# Ferritin, mitochondrial (FTMT) in Homo sapiens

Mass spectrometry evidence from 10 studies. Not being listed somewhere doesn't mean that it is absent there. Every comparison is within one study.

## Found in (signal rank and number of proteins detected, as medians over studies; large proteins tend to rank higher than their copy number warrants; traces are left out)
  semen | rank 470 of 1800 (1 study)
  sperm | rank 620 of 2600 (9 studies, middle half 260 to 740)
  testis | rank 2700 of 5700 (1 study)